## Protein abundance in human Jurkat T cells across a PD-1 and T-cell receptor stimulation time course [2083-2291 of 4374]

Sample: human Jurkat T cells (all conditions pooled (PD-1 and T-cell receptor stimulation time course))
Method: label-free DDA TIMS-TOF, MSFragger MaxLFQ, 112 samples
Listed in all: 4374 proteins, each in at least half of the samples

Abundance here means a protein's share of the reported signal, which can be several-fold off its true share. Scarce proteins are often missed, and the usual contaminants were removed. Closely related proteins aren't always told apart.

2083. PRC1 – Protein regulator of cytokinesis 1 [0.011%, found in 109 of 112]
2084. CISD2 – CDGSH iron-sulfur domain-containing protein 2 [0.011%]
2085. MAD1L1 – Mitotic spindle assembly checkpoint protein MAD1 [0.011%, found in 98 of 112]
2086. VAMP7 – Vesicle-associated membrane protein 7 [0.011%]
2087. STAU2 – Double-stranded RNA-binding protein Staufen homolog 2 [0.011%]
2088. HIKESHI – Protein Hikeshi [0.011%, found in 111 of 112]
2089. URB1 – Nucleolar pre-ribosomal-associated protein 1 [0.011%, found in 105 of 112]
2090. CFDP1 – Craniofacial development protein 1 [0.011%]
2091. DYNLT1 – Dynein light chain Tctex-type 1 [0.011%]
2092. ACAA1 – 3-ketoacyl-CoA thiolase, peroxisomal [0.011%]
2093. GSK3A – Glycogen synthase kinase-3 alpha [0.011%]
2094. LAS1L – Ribosomal biogenesis protein LAS1L [0.011%]
2095. PPIH – Peptidyl-prolyl cis-trans isomerase H [0.011%]
2096. DYNC1LI1 – Cytoplasmic dynein 1 light intermediate chain 1 [0.011%]
2097. AURKB – Aurora kinase B [0.011%]
2098. MRPL15 – Large ribosomal subunit protein uL15m [0.011%]
2099. OSBPL9 – Oxysterol-binding protein-related protein 9 [0.011%]
2100. UGDH – UDP-glucose 6-dehydrogenase [0.011%, found in 110 of 112]
2101. ARHGEF7 – Rho guanine nucleotide exchange factor 7 [0.011%]
2102. UBE4A – Ubiquitin conjugation factor E4 A [0.011%, found in 109 of 112]
2103. IRAK4 – Interleukin-1 receptor-associated kinase 4 [0.011%, found in 106 of 112]
2104. LPCAT1 – Lysophosphatidylcholine acyltransferase 1 [0.011%, found in 109 of 112]
2105. IQGAP2 – Ras GTPase-activating-like protein IQGAP2 [0.011%, found in 109 of 112]
2106. BRD4 – Bromodomain-containing protein 4 [0.011%]
2107. SPN – Leukosialin [0.011%, found in 107 of 112]
2108. PBK – Lymphokine-activated killer T-cell-originated protein kinase [0.011%]
2109. EXOSC4 – Exosome complex component RRP41 [0.011%]
2110. CSTF3 – Cleavage stimulation factor subunit 3 [0.011%]
2111. GTF2E1 – General transcription factor IIE subunit 1 [0.011%]
2112. YTHDF3 – YTH domain-containing family protein 3 [0.011%, found in 111 of 112]
2113. CDC73 – Parafibromin [0.011%]
2114. ATG4B – Cysteine protease ATG4B [0.011%]
2115. FOXK1 – Forkhead box protein K1 [0.011%]
2116. PNKP – Bifunctional polynucleotide phosphatase/kinase [0.011%, found in 109 of 112]
2117. CTCF – Transcriptional repressor CTCF [0.011%, found in 110 of 112]
2118. INCENP – Inner centromere protein [0.011%, found in 108 of 112]
2119. CNOT3 – CCR4-NOT transcription complex subunit 3 [0.011%]
2120. SGPL1 – Sphingosine-1-phosphate lyase 1 [0.011%, found in 100 of 112]
2121. MBD2 – Methyl-CpG-binding domain protein 2 [0.011%, found in 89 of 112]
2122. SKA1 – SKA complex subunit 1 [0.011%]
2123. USE1 – Vesicle transport protein USE1 [0.011%, found in 83 of 112]
2124. MCAT – Malonyl-CoA-acyl carrier protein transacylase, mitochondrial [0.011%, found in 105 of 112]
2125. EXOSC10 – Exosome complex component 10 [0.011%, found in 111 of 112]
2126. MRPS31 – Small ribosomal subunit protein mS31 [0.011%]
2127. SNX1 – Sorting nexin-1 [0.011%]
2128. PIN4 – Peptidyl-prolyl cis-trans isomerase NIMA-interacting 4 [0.011%]
2129. DCXR – L-xylulose reductase [0.011%]
2130. DIS3 – Exosome complex exonuclease RRP44 [0.011%]
2131. MRPL1 – Large ribosomal subunit protein uL1m [0.011%, found in 105 of 112]
2132. POGZ – Pogo transposable element with ZNF domain [0.011%]
2133. PEF1 – Peflin [0.011%, found in 75 of 112]
2134. ANXA5 – Annexin A5 [0.011%, found in 97 of 112]
2135. NSA2 – Ribosome biogenesis protein NSA2 homolog [0.011%]
2136. SCAMP2 – Secretory carrier-associated membrane protein 2 [0.011%]
2137. VPS36 – Vacuolar protein-sorting-associated protein 36 [0.011%]
2138. GPHN – Gephyrin [0.011%, found in 110 of 112]
2139. EIF2AK2 – Interferon-induced, double-stranded RNA-activated protein kinase [0.011%]
2140. HEATR1 – HEAT repeat-containing protein 1 [0.011%]
2141. AMD1 – S-adenosylmethionine decarboxylase proenzyme [0.011%]
2142. ATF2 – Cyclic AMP-dependent transcription factor ATF-2 [0.011%, found in 108 of 112]
2143. MRPS27 – Small ribosomal subunit protein mS27 [0.011%]
2144. DNPEP – Aspartyl aminopeptidase [0.011%]
2145. PKN1 – Serine/threonine-protein kinase N1 [0.011%]
2146. MLLT1 – Protein ENL [0.011%, found in 109 of 112]
2147. NAGK – N-acetyl-D-glucosamine kinase [0.011%]
2148. BST2 – Bone marrow stromal antigen 2 [0.011%]
2149. POLR1C – DNA-directed RNA polymerases I and III subunit RPAC1 [0.011%]
2150. HCCS – Holocytochrome c-type synthase [0.011%, found in 111 of 112]
2151. DDX54 – ATP-dependent RNA helicase DDX54 [0.011%]
2152. NRAS – GTPase NRas [0.011%]
2153. COPG2 – Coatomer subunit gamma-2 [0.011%]
2154. ATG3 – Ubiquitin-like-conjugating enzyme ATG3 [0.011%]
2155. CERT1 – Ceramide transfer protein [0.011%]
2156. DCTN4 – Dynactin subunit 4 [0.011%, found in 110 of 112]
2157. TACO1 – Translational activator of cytochrome c oxidase 1 [0.011%]
2158. MTHFD1L – Monofunctional C1-tetrahydrofolate synthase, mitochondrial [0.011%]
2159. PRKAG1 – 5'-AMP-activated protein kinase subunit gamma-1 [0.011%, found in 109 of 112]
2160. EXOC6B – Exocyst complex component 6B [0.011%, found in 101 of 112]
2161. RBM12B – RNA-binding protein 12B [0.011%]
2162. SDE2 – Splicing regulator SDE2 [0.011%]
2163. MTHFS – 5-formyltetrahydrofolate cyclo-ligase [0.011%, found in 84 of 112]
2164. OAT – Ornithine aminotransferase, mitochondrial [0.011%]
2165. RNF181 – E3 ubiquitin-protein ligase RNF181 [0.011%]
2166. NDUFV1 – NADH dehydrogenase [ubiquinone] flavoprotein 1, mitochondrial [0.011%]
2167. BYSL – Bystin [0.011%]
2168. ELP2 – Elongator complex protein 2 [0.011%, found in 111 of 112]
2169. CHAMP1 – Chromosome alignment-maintaining phosphoprotein 1 [0.011%]
2170. PCF11 – Pre-mRNA cleavage complex 2 protein Pcf11 [0.011%, found in 110 of 112]
2171. WDR43 – WD repeat-containing protein 43 [0.011%]
2172. USP48 – Ubiquitin carboxyl-terminal hydrolase 48 [0.011%]
2173. TNFAIP8 – Tumor necrosis factor alpha-induced protein 8 [0.011%, found in 99 of 112]
2174. BCKDHB – 2-oxoisovalerate dehydrogenase subunit beta, mitochondrial [0.011%]
2175. JADE3 – Protein Jade-3 [0.011%, found in 106 of 112]
2176. NELFA – Negative elongation factor A [0.011%, found in 110 of 112]
2177. STIM1 – Stromal interaction molecule 1 [0.011%]
2178. CDC123 – Translation initiation factor eIF2 assembly protein [0.011%]
2179. GINS4 – DNA replication complex GINS protein SLD5 [0.011%, found in 111 of 112]
2180. SREK1 – Splicing regulatory glutamine/lysine-rich protein 1 [0.011%, found in 111 of 112]
2181. CHLSN – Protein cholesin [0.011%, found in 110 of 112]
2182. LCMT1 – Leucine carboxyl methyltransferase 1 [0.011%]
2183. BCKDHA – 2-oxoisovalerate dehydrogenase subunit alpha, mitochondrial [0.011%]
2184. CMSS1 – Protein CMSS1 [0.011%, found in 110 of 112]
2185. EPS15 – Epidermal growth factor receptor substrate 15 [0.011%]
2186. EEA1 – Early endosome antigen 1 [0.011%]
2187. RAD51 – DNA repair protein RAD51 homolog 1 [0.011%, found in 107 of 112]
2188. SAFB2 – Scaffold attachment factor B2 [0.011%]
2189. ZMYND8 – MYND-type zinc finger-containing chromatin reader ZMYND8 [0.011%, found in 109 of 112]
2190. KRR1 – KRR1 small subunit processome component homolog [0.011%, found in 110 of 112]
2191. CYB5A – Cytochrome b5 [0.011%, found in 109 of 112]
2192. ENY2 – Transcription and mRNA export factor ENY2 [0.011%, found in 108 of 112]
2193. CWC22 – Pre-mRNA-splicing factor CWC22 homolog [0.011%]
2194. SMPD4 – Sphingomyelin phosphodiesterase 4 [0.011%, found in 102 of 112]
2195. ANAPC5 – Anaphase-promoting complex subunit 5 [0.011%, found in 98 of 112]
2196. PPP4R2 – Serine/threonine-protein phosphatase 4 regulatory subunit 2 [0.011%]
2197. CUL3 – Cullin-3 [0.011%]
2198. NAA25 – N-alpha-acetyltransferase 25, NatB auxiliary subunit [0.011%]
2199. CHD1 – Chromodomain-helicase-DNA-binding protein 1 [0.011%]
2200. NUDCD1 – NudC domain-containing protein 1 [0.011%, found in 111 of 112]
2201. SLC12A2 – Solute carrier family 12 member 2 [0.01%, found in 101 of 112]
2202. BAZ1A – Bromodomain adjacent to zinc finger domain protein 1A [0.01%, found in 111 of 112]
2203. TOMM5 – Mitochondrial import receptor subunit TOM5 homolog [0.01%]
2204. EPHX2 – Bifunctional epoxide hydrolase 2 [0.01%]
2205. PTGES2 – Prostaglandin E synthase 2 [0.01%]
2206. KPNA1 – Importin subunit alpha-5 [0.01%]
2207. SNX17 – Sorting nexin-17 [0.01%]
2208. PRRC2A – Protein PRRC2A [0.01%, found in 106 of 112]
2209. MAVS – Mitochondrial antiviral-signaling protein [0.01%, found in 102 of 112]
2210. GATD3B – Putative glutamine amidotransferase-like class 1 domain-containing protein 3B, mitochondrial [0.01%]
2211. RAD21 – Double-strand-break repair protein rad21 homolog [0.01%]
2212. STK24 – Serine/threonine-protein kinase 24 [0.01%]
2213. UBLCP1 – Ubiquitin-like domain-containing CTD phosphatase 1 [0.01%]
2214. AGL – Glycogen debranching enzyme [0.01%]
2215. GSK3B – Glycogen synthase kinase-3 beta [0.01%]
2216. ARL3 – ADP-ribosylation factor-like protein 3 [0.01%]
2217. LSG1 – Large subunit GTPase 1 homolog [0.01%, found in 108 of 112]
2218. ISOC1 – Isochorismatase domain-containing protein 1 [0.01%]
2219. RBBP6 – E3 ubiquitin-protein ligase RBBP6 [0.01%]
2220. ITGA4 – Integrin alpha-4 [0.01%]
2221. PDCD2 – Programmed cell death protein 2 [0.01%, found in 97 of 112]
2222. TYW3 – tRNA wybutosine-synthesizing protein 3 homolog [0.01%, found in 102 of 112]
2223. CIAO1 – Probable cytosolic iron-sulfur protein assembly protein CIAO1 [0.01%]
2224. ARRB2 – Beta-arrestin-2 [0.01%]
2225. MICOS10 – MICOS complex subunit MIC10 [0.01%]
2226. ARPC5L – Actin-related protein 2/3 complex subunit 5-like protein [0.01%]
2227. GIMAP1 – GTPase IMAP family member 1 [0.01%, found in 111 of 112]
2228. BAZ1B – Tyrosine-protein kinase BAZ1B [0.01%]
2229. EXOSC2 – Exosome complex component RRP4 [0.01%, found in 111 of 112]
2230. WDR48 – WD repeat-containing protein 48 [0.01%, found in 111 of 112]
2231. MPHOSPH10 – U3 small nucleolar ribonucleoprotein protein MPP10 [0.01%]
2232. PHF10 – PHD finger protein 10 [0.01%]
2233. SEC24D – Protein transport protein Sec24D [0.01%]
2234. TOMM34 – Mitochondrial import receptor subunit TOM34 [0.01%]
2235. MTCH2 – Mitochondrial carrier homolog 2 [0.01%]
2236. PSMB9 – Proteasome subunit beta type-9 [0.01%, found in 86 of 112]
2237. CHMP4A – Charged multivesicular body protein 4a [0.01%]
2238. MRPS7 – Small ribosomal subunit protein uS7m [0.01%, found in 111 of 112]
2239. L2HGDH – L-2-hydroxyglutarate dehydrogenase, mitochondrial [0.01%, found in 108 of 112]
2240. URI1 – Unconventional prefoldin RPB5 interactor 1 [0.01%, found in 107 of 112]
2241. MKI67 – Proliferation marker protein Ki-67 [0.01%]
2242. GEMIN5 – Gem-associated protein 5 [0.01%]
2243. OSBPL3 – Oxysterol-binding protein-related protein 3 [0.01%]
2244. ALKBH5 – RNA demethylase ALKBH5 [0.01%]
2245. PPP2R5C – Serine/threonine-protein phosphatase 2A 56 kDa regulatory subunit gamma isoform [0.01%]
2246. HDGFL2 – Hepatoma-derived growth factor-related protein 2 [0.01%]
2247. NOP53 – Ribosome biogenesis protein NOP53 [0.01%]
2248. NVL – Nuclear valosin-containing protein-like [0.01%, found in 110 of 112]
2249. NOPCHAP1 – NOP protein chaperone 1 [0.01%, found in 101 of 112]
2250. PCID2 – PCI domain-containing protein 2 [0.01%, found in 111 of 112]
2251. PC – Pyruvate carboxylase, mitochondrial [0.01%]
2252. ASS1 – Argininosuccinate synthase [0.01%]
2253. TNFAIP3 – Tumor necrosis factor alpha-induced protein 3 [0.01%, found in 69 of 112]
2254. MRPL39 – Large ribosomal subunit protein mL39 [0.01%, found in 110 of 112]
2255. NOP14 – Nucleolar protein 14 [0.01%]
2256. IPO11 – Importin-11 [0.01%, found in 107 of 112]
2257. IK – Protein Red [0.01%]
2258. MAK16 – Protein MAK16 homolog [0.01%]
2259. CASP8 – Caspase-8 [0.01%, found in 100 of 112]
2260. NFKB2 – Nuclear factor NF-kappa-B p100 subunit [0.01%, found in 107 of 112]
2261. GRAP – GRB2-related adapter protein [0.01%, found in 111 of 112]
2262. CHD3 – Chromodomain-helicase-DNA-binding protein 3 [0.01%, found in 109 of 112]
2263. IMP3 – U3 small nucleolar ribonucleoprotein protein IMP3 [0.01%, found in 103 of 112]
2264. CNOT2 – CCR4-NOT transcription complex subunit 2 [0.01%, found in 103 of 112]
2265. BCR – Breakpoint cluster region protein [0.01%]
2266. IPO9 – Importin-9 [0.01%]
2267. DYNC1I2 – Cytoplasmic dynein 1 intermediate chain 2 [0.01%]
2268. RSRC2 – Arginine/serine-rich coiled-coil protein 2 [0.01%, found in 111 of 112]
2269. GPN3 – GPN-loop GTPase 3 [0.01%]
2270. MAP1LC3B2 – Microtubule-associated protein 1 light chain 3 beta 2 [0.01%]
2271. GNB5 – Guanine nucleotide-binding protein subunit beta-5 [0.01%, found in 104 of 112]
2272. ELMO2 – Engulfment and cell motility protein 2 [0.01%]
2273. CHD7 – Chromodomain-helicase-DNA-binding protein 7 [0.01%, found in 96 of 112]
2274. TXNL4A – Thioredoxin-like protein 4A [0.01%, found in 106 of 112]
2275. USP22 – Ubiquitin carboxyl-terminal hydrolase 22 [0.01%, found in 111 of 112]
2276. ITCH – E3 ubiquitin-protein ligase Itchy homolog [0.01%, found in 108 of 112]
2277. TACC1 – Transforming acidic coiled-coil-containing protein 1 [0.01%, found in 111 of 112]
2278. RASAL3 – RAS protein activator like-3 [0.01%]
2279. DNM2 – Dynamin-2 [0.01%, found in 59 of 112]
2280. PEX5 – Peroxisomal targeting signal 1 receptor [0.01%]
2281. TOMM6 – Mitochondrial import receptor subunit TOM6 homolog [0.01%]
2282. RABGGTB – Geranylgeranyl transferase type-2 subunit beta [0.01%]
2283. RNF7 – RING-box protein 2 [0.01%]
2284. ITK – Tyrosine-protein kinase ITK/TSK [0.01%]
2285. QRICH1 – Transcriptional regulator QRICH1 [0.01%]
2286. PREB – Guanine nucleotide-exchange factor SEC12 [0.01%]
2287. PUS7 – Pseudouridylate synthase 7 homolog [0.01%]
2288. DNAAF5 – Dynein axonemal assembly factor 5 [0.01%, found in 111 of 112]
2289. TERF2 – Telomeric repeat-binding factor 2 [0.01%]
2290. PPIG – Peptidyl-prolyl cis-trans isomerase G [0.01%]
2291. RTF2 – Replication termination factor 2 [0.01%]